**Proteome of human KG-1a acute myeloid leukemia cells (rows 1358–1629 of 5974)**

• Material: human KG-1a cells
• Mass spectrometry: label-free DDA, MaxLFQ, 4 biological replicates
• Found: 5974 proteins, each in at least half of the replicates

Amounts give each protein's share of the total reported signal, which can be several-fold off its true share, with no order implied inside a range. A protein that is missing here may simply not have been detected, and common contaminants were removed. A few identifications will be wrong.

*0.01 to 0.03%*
• ABHD10
• ABHD14B
• ADRM1
• ALDH16A1
• AP1G1
• APOBEC3G
• AQR
• ARFGAP2
• ARMC6
• ASCC3
• ASH2L
• ASPH
• ATAD2
• ATP5MG
• ATP6V1E1
• BCR
• BID
• BLVRB
• BST2
• C11orf54
• CAB39
• CBFB
• CDC73
• CDK11B/CDK11A
• CHAMP1
• CHMP4B
• CHTOP
• CISD2
• CLASP2
• CLTB
• CNP
• COPE
• COPS2
• COPS4
• CPOX
• CRKL
• CSNK2B
• CSTF2T
• CUL1
• CUL3
• CZIB
• DAP3
• DARS2
• DCTN2
• DCXR
• DDX27
• DHCR7
• DHFR
• DHRS7
• DICER1
• DIS3
• DNPEP
• DRG1
• DYNLL1
• EDC4
• EFHD2
• EIF2AK2
• EIF2B1
• EMC1
• EML4
• ETF1
• EXOC4
• FAH
• FBXO6
• FECH
• FLI1
• GALK1
• GATAD2A
• GBF1
• GBP5
• GEMIN5
• GFPT1
• GINS3
• GLG1
• GLRX5
• GNAS
• GNB4
• GOLGA3
• GORASP2
• GPX7
• GRAP2
• GSDMD
• GSTM1
• GTF2F2
• GYS1
• HDAC2
• HEXB
• HGH1
• HM13
• IDE
• IKZF1
• IL16
• INF2
• JAK3
• JPT2
• KDM1A
• KIF11
• KIF21A
• KIF2A
• LUC7L3
• LYPLA2
• M6PR
• MAD1L1
• MADD
• MAN2C1
• MAPKAPK2
• MAT2B
• MCCC2
• MEMO1
• MESD
• METAP2
• MRPL46
• MRPS5
• MRPS9
• MSI2
• MTA1
• MTHFD2
• NAA50
• NCKAP1L
• NCLN
• NDUFA4
• NDUFA8
• NDUFAB1
• NDUFS2
• NIFK
• NOSIP
• NUP54
• NUP62
• OAT
• OCIAD1
• P4HA1
• PDCD10
• PFDN2
• PFDN6
• PGAM5
• PLA2G4A
• PLRG1
• PMPCB
• PNPO
• POLDIP3
• POLR1A
• PPIF
• PPM1A
• PPP1R9B
• PPP4R3A
• PRPF31
• PSMD14
• PSMD9
• PTCD3
• PYCR2
• PYGB
• RAB5C
• RBM26
• RBM28
• RELA
• RFC3
• RFC4
• RFTN1
• RNASEH2B
• RNF20
• RNF40
• RO60
• ROCK2
• RPL37A
• RPRD1B
• RPS29
• RPS6KA3
• RRM2
• RRP1
• RRS1
• RSF1
• RUFY1
• SACM1L
• SATB1
• SCRN1
• SDHB
• SEC16A
• SEC23A
• SEC23B
• SELPLG
• SETD3
• SF3B4
• SKIC8
• SLC25A24
• SMIM24
• SMS
• SNRPE
• SNX5
• SPCS2
• SPTLC1
• SRSF11
• SSR1
• STAU1
• STAU2
• SUCLG2
• TAP1
• TAPBP
• TBC1D15
• TBC1D4
• TBCE
• TIMM9
• TMA7
• TMED9
• TMEM33
• TMEM43
• TMX2
• TOMM22
• TOMM5
• TRIM4
• TRIR
• TUBG1/TUBG2
• UBE2O
• UBE4A
• UBR5
• UQCRB
• UQCRQ
• USP39
• VBP1
• VPS29
• WBP11
• WDR82
• WRNIP1
• XAB2
• ZC3H4
• ZMPSTE24
• ZNF326
• ZNF638
• ZPR1
• ZW10

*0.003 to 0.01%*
• AKAP8
• ARPC1A
• CD99
• CLIC4
• CLPB
• CLPTM1
• DDX54
• DNAAF5
• ELOA
• ELP1
• FTL
• GAK
• GAPVD1
• GPSM1
• HARS1
• KEAP1
• MAN2B1
• NDUFA10
• NOC3L
• NUCKS1
• NXF1
• PARP14
• PMVK
• PPP1R14B
• PPP3R1
• PRRC2A
• PWP2
• RAB27B
• RAC1
• RANBP3
• RBM10
• RECQL
• RFC1
• SCAF8
• SIN3A
• SMARCD2
• SSBP1
• SUMO1
• TBCD
• TTI1
• VCPIP1
• WDR77
• YTHDF2